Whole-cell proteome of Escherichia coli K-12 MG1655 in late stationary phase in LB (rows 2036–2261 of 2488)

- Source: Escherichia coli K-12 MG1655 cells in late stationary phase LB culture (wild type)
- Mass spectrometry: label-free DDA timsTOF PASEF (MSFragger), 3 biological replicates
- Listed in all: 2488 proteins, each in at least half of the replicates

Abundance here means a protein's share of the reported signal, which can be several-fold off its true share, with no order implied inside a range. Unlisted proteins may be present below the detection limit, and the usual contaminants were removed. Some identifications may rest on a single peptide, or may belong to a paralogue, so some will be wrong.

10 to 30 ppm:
- aat Leucyl/phenylalanyl-tRNA--protein transferase [A1A9C8]
- acpH Acyl carrier protein phosphodiesterase [B7MD62]
- araC Arabinose operon regulatory protein [P0A9E0]
- arnA Bifunctional polymyxin resistance protein ArnA [A1ADA7]
- ascG HTH-type transcriptional regulator AscG [P24242]
- clsB Cardiolipin synthase B [P0AA84]
- cyaA Adenylate cyclase [P00936]
- dgcE Probable diguanylate cyclase DgcE [P38097]
- dgcJ Probable diguanylate cyclase DgcJ [P76237]
- dsbB Disulfide bond formation protein B [A1AAA8]
- dusC tRNA-dihydrouridine(16) synthase [P33371]
- fdhD Sulfur carrier protein FdhD [A1AI75]
- fecE Fe(3+) dicitrate transport ATP-binding protein FecE [P15031]
- flhE Flagellar protein FlhE [P76297]
- ggt Glutathione hydrolase proenzyme [P18956]
- glaR HTH-type transcriptional repressor GlaR [P37338]
- gloA Lactoylglutathione lyase [P0AC81]
- glsA2 Glutaminase 2 [P0A6W0]
- gltJ Glutamate/aspartate import permease protein GltJ [P0AER3]
- gltL Glutamate/aspartate import ATP-binding protein GltL [P0AAG3]
- gluQ Glutamyl-Q tRNA(Asp) synthetase [C4ZRN7]
- gmhB D-glycero-beta-D-manno-heptose-1,7-bisphosphate 7-phosphatase [P63228]
- hha Hemolysin expression-modulating protein Hha [P0ACE3]
- holB DNA polymerase III subunit delta' [P28631]
- hrpB ATP-dependent RNA helicase HrpB [P37024]
- hycI Hydrogenase 3 maturation protease [P0AEV9]
- hypF Carbamoyltransferase HypF [P30131]
- hyuA D-phenylhydantoinase [A1AF64]
- ispB Octaprenyl diphosphate synthase [P0AD57]
- livJ Leu/Ile/Val-binding protein [P0AD96]
- lptM LPS-assembly lipoprotein LptM [P0ADN6]
- macB Macrolide export ATP-binding/permease protein MacB [P75831]
- menF Isochorismate synthase MenF [P38051]
- mltG Endolytic murein transglycosylase [P28306]
- mrdA Peptidoglycan D,D-transpeptidase MrdA [P0AD65]
- murP PTS system N-acetylmuramic acid-specific EIIBC component [P77272]
- nudB Dihydroneopterin triphosphate diphosphatase [P0AFC0]
- nudI Nucleoside triphosphatase NudI [A1ADA3]
- nuoL NADH-quinone oxidoreductase subunit L [P33607]
- pqiC Intermembrane transport lipoprotein PqiC [P0AB10]
- purE N5-carboxyaminoimidazole ribonucleotide mutase [P0AG18]
- puuE 4-aminobutyrate aminotransferase PuuE [P50457]
- secF Protein translocase subunit SecF [P0AG93]
- smpB SsrA-binding protein [A1AEE9]
- sra Stationary-phase-induced ribosome-associated protein [P68191]
- tag DNA-3-methyladenine glycosylase 1 [P05100]
- tdcG L-serine dehydratase TdcG [P42630]
- thpR RNA 2',3'-cyclic phosphodiesterase [P37025]
- tmcA tRNA(Met) cytidine acetyltransferase TmcA [P76562]
- tusC Protein TusC [A7ZSL9]
- waaP Lipopolysaccharide core heptose(I) kinase WaaP [P25741]
- yajD Putative HNH nuclease YajD [P0AAQ2]
- ybjI 5-amino-6-(5-phospho-D-ribitylamino)uracil phosphatase YbjI [P75809]
- yciA Acyl-CoA thioester hydrolase YciA [P0A8Z0]
- yebO Uncharacterized protein YebO [P64499]
- yedF Putative sulfur carrier protein YedF [P0AA31]
- yegD Uncharacterized chaperone protein YegD [P36928]
- yfbR 5'-deoxynucleotidase YfbR [A7ZPA5]
- ygeA L-aspartate/glutamate-specific racemase [A0A0H3JGH6]
- ygfK Putative oxidoreductase YgfK [Q46811]
- yiaG Uncharacterized HTH-type transcriptional regulator YiaG [P0A9V5]
- yihT Sulfofructosephosphate aldolase [P32141]
- ynfL Uncharacterized HTH-type transcriptional regulator YnfL [P77559]
- ynjD Uncharacterized ABC transporter ATP-binding protein YnjD [P76909]
- ypeA Acetyltransferase YpeA [A1ADU8]
- yqiA Esterase YqiA [P0A8Z7]
- yrfG GMP/IMP nucleotidase YrfG [P64636]
- ytfB Cell division protein YtfB [P39310]

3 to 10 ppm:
- aaaT L-amino acid N-acetyltransferase AaaT [P46854]
- abgA p-aminobenzoyl-glutamate hydrolase subunit A [P77357]
- acpS Holo-[acyl-carrier-protein] synthase [C4ZYI6]
- acrR HTH-type transcriptional regulator AcrR [P0ACS9]
- adiA Biodegradative arginine decarboxylase [P28629]
- alkB Alpha-ketoglutarate-dependent dioxygenase AlkB [P05050]
- alsK D-allose kinase [P32718]
- argC N-acetyl-gamma-glutamyl-phosphate reductase [P11446]
- atoS Signal transduction histidine-protein kinase AtoS [Q06067]
- azoR FMN-dependent NADH:quinone oxidoreductase [A7ZLK8]
- bcsC Cellulose synthase operon protein C [P37650]
- betA Oxygen-dependent choline dehydrogenase [A7ZI50]
- bla Beta-lactamase TEM [P62593]
- borD Prophage lipoprotein Bor homolog [P77330]
- btuD Vitamin B12 import ATP-binding protein BtuD [A1ABP5]
- btuF Vitamin B12-binding protein [P37028]
- cadC Transcriptional activator CadC [P23890]
- caiC Crotonobetaine/carnitine--CoA ligase [B1IRD9]
- ccmA Cytochrome c biogenesis ATP-binding export protein CcmA [P33931]
- cobU Bifunctional adenosylcobalamin biosynthesis protein CobU [P0AE76]
- cstA Peptide transporter CstA [P15078]
- cusS Sensor histidine kinase CusS [P77485]
- dam DNA adenine methylase [P0AEE8]
- deaD ATP-dependent RNA helicase DeaD [P0A9P6]
- decR DNA-binding transcriptional activator DecR [P0ACJ5]
- dedD Cell division protein DedD [P09549]
- dgoD D-galactonate dehydratase [A1AHM7]
- dhaR PTS-dependent dihydroxyacetone kinase operon regulatory protein [P76016]
- dpiA Transcriptional regulatory protein DpiA [P0AEF4]
- dsdC HTH-type transcriptional regulator DsdC [P46068]
- ebgA Evolved beta-galactosidase subunit alpha [P06864]
- elyC Envelope biogenesis factor ElyC [P0AB01]
- entH Proofreading thioesterase EntH [P0A8Y8]
- eptB Kdo(2)-lipid A phosphoethanolamine 7''-transferase [P37661]
- fhuC Iron(3+)-hydroxamate import ATP-binding protein FhuC [P07821]
- fiu Catecholate siderophore receptor Fiu [P75780]
- fkpB FKBP-type 16 kDa peptidyl-prolyl cis-trans isomerase [P0AEM0]
- frlB Fructoselysine 6-phosphate deglycase [P0AC00]
- gadE Transcriptional regulator GadE [P63204]
- gadX HTH-type transcriptional regulator GadX [P37639]
- ghxP Guanine/hypoxanthine permease GhxP [P0AF52]
- glpE Thiosulfate sulfurtransferase GlpE [A1AGU8]
- glsA Glutaminase [B7MQK2]
- gntK Thermoresistant gluconokinase [P46859]
- guaD Guanine deaminase [P76641]
- hemW Heme chaperone HemW [P52062]
- holD DNA polymerase III subunit psi [P28632]
- hprS Sensor histidine kinase HprS [P76339]
- hslJ Heat shock protein HslJ [P52644]
- hslR Heat shock protein 15 [P0ACG8]
- hypD Hydrogenase maturation factor HypD [P24192]
- insA9/insA1/insA5/… Insertion element IS1 9 protein InsA [A0A385XJ53]
- intS Prophage integrase IntS [P37326]
- kduD 2-dehydro-3-deoxy-D-gluconate 5-dehydrogenase [P37769]
- kduI 4-deoxy-L-threo-5-hexosulose-uronate ketol-isomerase [A8A3X7]
- lacA Galactoside O-acetyltransferase [P07464]
- leuC 3-isopropylmalate dehydratase large subunit [A1A7C0]
- lsrK Autoinducer-2 kinase [A7ZLW9]
- malI Maltose regulon regulatory protein MalI [P18811]
- mazE Antitoxin MazE [P0AE72]
- mazG Nucleoside triphosphate pyrophosphohydrolase [P0AEY3]
- mdlB Multidrug resistance-like ATP-binding protein MdlB [P0AAG5]
- mdoB Phosphoglycerol transferase I [A8A888]
- mntR Transcriptional regulator MntR [P0A9F1]
- motB Motility protein B [P0AF06]
- mtgA Biosynthetic peptidoglycan transglycosylase [A1AGA9]
- nanT Sialic acid transporter NanT [A7ZSB7]
- nei Endonuclease 8 [A7ZJ95]
- nhaB Na(+)/H(+) antiporter NhaB [A1AAA9]
- nirD Nitrite reductase (NADH) small subunit [P0A9I8]
- nrdE Ribonucleoside-diphosphate reductase 2 subunit alpha [P39452]
- nrfA Cytochrome c-552 [A1AIR1]
- nudK GDP-mannose pyrophosphatase [A7ZPR0]
- nupC Nucleoside permease NupC [P0AFF2]
- paaJ 3-oxoadipyl-CoA/3-oxo-5,6-dehydrosuberyl-CoA thiolase [P0C7L2]
- paaK Phenylacetate-coenzyme A ligase [P76085]
- pabB Aminodeoxychorismate synthase component 1 [P05041]
- pdeA Probable cyclic di-GMP phosphodiesterase PdeA [P23842]
- pdeC Probable cyclic di-GMP phosphodiesterase PdeC [P32701]
- phnO Aminoalkylphosphonate N-acetyltransferase [P16691]
- phnP Phosphoribosyl 1,2-cyclic phosphate phosphodiesterase [P16692]
- phoH Protein PhoH [P0A9K1]
- potC Spermidine/putrescine transport system permease protein PotC [P0AFK6]
- potG Putrescine transport ATP-binding protein PotG [P31134]
- priB Replication restart protein PriB [A1AJA6]
- prmC Release factor glutamine methyltransferase [P0ACC1]
- punR HTH-type transcriptional regulator PunR [P0ACR2]
- purN Phosphoribosylglycinamide formyltransferase [P08179]
- putP Sodium/proline symporter [P07117]
- queG Epoxyqueuosine reductase [P39288]
- racC Protein RacC [P15033]
- rbsC Ribose import permease protein RbsC [P0AGI1]
- rcnR Transcriptional repressor RcnR homolog [A7ZNS4]
- recE Exodeoxyribonuclease 8 [P15032]
- recX Regulatory protein RecX [A1AEN8]
- ret Retron Ec86 reverse transcriptase [P23070]
- rhmA 2-keto-3-deoxy-L-rhamnonate aldolase [A8A2B1]
- rimL Ribosomal-protein-serine acetyltransferase [P13857]
- rnd Ribonuclease D [P09155]
- rnfH Protein RnfH [A7ZQ58]
- rnhB Ribonuclease HII [A7ZHS3]
- rnlA mRNA endoribonuclease toxin LS [P52129]
- rnm 5'-3' exoribonuclease Rnm [P77766]
- rpoH RNA polymerase sigma factor RpoH [P0AGB3]
- rspR HTH-type transcriptional repressor RspR [P0ACM2]
- rsxC Ion-translocating oxidoreductase complex subunit C [B1IQC5]
- rtcB RNA-splicing ligase RtcB [P46850]
- sbmA Peptide antibiotic transporter SbmA [P0AFY6]
- sgrR HTH-type transcriptional regulator SgrR [A1A7B8]
- sixA Phosphohistidine phosphatase SixA [P76502]
- sufA Iron-sulfur cluster assembly protein SufA [P77667]
- tadA tRNA-specific adenosine deaminase [P68398]
- torR TorCAD operon transcriptional regulatory protein TorR [P38684]
- truC tRNA pseudouridine synthase C [P0AA41]
- uhpA Transcriptional regulatory protein UhpA [P0AGA6]
- uidC Membrane-associated protein UidC [Q47706]
- ulaC Ascorbate-specific PTS system EIIA component [P69820]
- ulaD 3-keto-L-gulonate-6-phosphate decarboxylase UlaD [A7ZV66]
- waaJ Lipopolysaccharide 1,2-glucosyltransferase [P27129]
- waaO Lipopolysaccharide glucosyltransferase WaaO [P27128]
- xylG Xylose import ATP-binding protein XylG [P37388]
- yahI Carbamate kinase-like protein YahI [P77624]
- ybfE Uncharacterized protein YbfE [P0AAU7]
- ybiX PKHD-type hydroxylase YbiX [A1A944]
- ycaK Uncharacterized NAD(P)H oxidoreductase YcaK [P43340]
- yccS Inner membrane protein YccS [P75870]
- ycjW Uncharacterized HTH-type transcriptional regulator YcjW [P77615]
- yddM Uncharacterized HTH-type transcriptional regulator YddM [P67699]
- ydhV Uncharacterized oxidoreductase YdhV [P76192]
- yecE UPF0759 protein YecE [P37348]
- yefM Antitoxin YefM [P69346]
- yegR Uncharacterized protein YegR [P76406]
- yejG Uncharacterized protein YejG [P0AD21]
- yfeD Uncharacterized protein YfeD [P27238]
- yfeR Uncharacterized HTH-type transcriptional regulator YfeR [P0ACR7]
- yfgG Protein YfgG [P64545]
- yfhH Uncharacterized HTH-type transcriptional regulator YfhH [P37767]
- ygcE Uncharacterized sugar kinase YgcE [P55138]
- ygeX Diaminopropionate ammonia-lyase [P66899]
- ygfA 5-formyltetrahydrofolate cyclo-ligase [P0AC28]
- ygiD 4,5-DOPA dioxygenase extradiol [P24197]
- yhcC Protein YhcC [P0ADW6]
- yhjC Uncharacterized HTH-type transcriptional regulator YhjC [P37641]
- yiaU Uncharacterized HTH-type transcriptional regulator YiaU [P37682]
- yigA Uncharacterized protein YigA [P23305]
- yihL Uncharacterized HTH-type transcriptional regulator YihL [P0ACM9]
- yiiQ Uncharacterized protein YiiQ [P32160]
- yjcE Uncharacterized Na(+)/H(+) exchanger YjcE [P32703]
- yjgH RutC family protein YjgH [P39332]
- yjhH Probable 2-dehydro-3-deoxy-D-pentonate aldolase YjhH [P39359]
- yjiM Putative dehydratase subunit YjiM [P39384]
- yjiR Uncharacterized HTH-type transcriptional regulator YjiR [P39389]
- ynaI Low conductance mechanosensitive channel YnaI [P0AEB5]
- ynfG Probable anaerobic dimethyl sulfoxide reductase chain YnfG [P0AAJ1]
- yphG Uncharacterized protein YphG [P76585]
- yqeA Carbamate kinase-like protein YqeA [Q46807]
- yqeF Probable acetyl-CoA acetyltransferase [Q46939]
- zinT Metal-binding protein ZinT [P76344]